CELE_T02B11.3 – DUF19 domain-containing protein in Caenorhabditis elegans [H2L0C8]

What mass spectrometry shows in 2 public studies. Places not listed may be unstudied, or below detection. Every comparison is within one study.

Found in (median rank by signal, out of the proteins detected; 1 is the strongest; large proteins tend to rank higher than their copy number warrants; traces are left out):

  young adult | rank 2200 of 5400 (1 study)

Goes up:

  UV-B (60 mJ/cm2, 6 h) vs mock treatment — whole L1 larvae of Caenorhabditis elegans (wild type N2) — 2.2× (n=5)
  UV-B (60 mJ/cm2, 6 h) vs mock treatment — whole L1 larvae of Caenorhabditis elegans lin-52(n771) mutants — 1.9× (n=5)

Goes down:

  cisplatin (300 ug/ml, 6 h) vs untreated — 1-day-old adult Caenorhabditis elegans wild-type worms — 1.6× (n=4)
  cisplatin (300 ug/ml, 6 h) vs untreated, in sek-1 mutants — 1-day-old adult Caenorhabditis elegans sek-1 mutant worms — 1.5× (n=4)